**Equus caballus GSS (Glutathione synthetase)**

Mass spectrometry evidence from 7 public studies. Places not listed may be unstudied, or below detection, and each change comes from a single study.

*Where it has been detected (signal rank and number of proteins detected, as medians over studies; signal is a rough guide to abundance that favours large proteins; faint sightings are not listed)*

  deep digital flexor tendon  #860 of 3900 (1 study)
  superficial digital flexor tendon  #950 of 4600 (1 study)
  articular cartilage  #890 of 3000 (1 study)
  common digital extensor tendon  #1000 of 3800 (1 study)
  right ventricle  #1400 of 4600 (1 study)
  right atrium  #1400 of 3900 (2 studies, 1300 to 1400)
  left atrium  #1500 of 3100 (3 studies, 1200 to 1600)
  left ventricle  #1700 of 3600 (2 studies, 1600 to 1700)
  myofibroblasts  #1800 of 3200 (1 study)

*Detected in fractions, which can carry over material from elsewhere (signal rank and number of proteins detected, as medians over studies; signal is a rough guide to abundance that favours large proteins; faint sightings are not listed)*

  blood plasma, depleted of abundant proteins  #210 of 930 (1 study)